**Vitis vinifera VIT_04s0008g07320 – protein-serine/threonine phosphatase [A5AUW4]**

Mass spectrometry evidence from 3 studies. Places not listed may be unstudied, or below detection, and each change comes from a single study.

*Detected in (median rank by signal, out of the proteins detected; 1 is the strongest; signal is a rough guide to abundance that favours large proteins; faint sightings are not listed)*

- berry skin; rank 380 of 1000 (1 study)
- berry skin (Vitis vinifera with Vitis berlandieri with Vitis riparia); rank 390 of 1000 (1 study)
- berry skin (Vitis vinifera with Vitis labrusca); rank 360 of 820 (1 study)
- leaf petiole (Vitis vinifera with Grapevine red blotch virus); rank 1100 of 4000 (1 study)
- leaf petiole; rank 1200 of 3900 (1 study)

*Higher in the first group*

- veraison vs pre-veraison [berry mesocarp of Niagara Rosada grapevine]: 3.1x (n=3)
- post-veraison vs pre-veraison [berry mesocarp of Niagara Rosada grapevine]: 3.1x (n=3)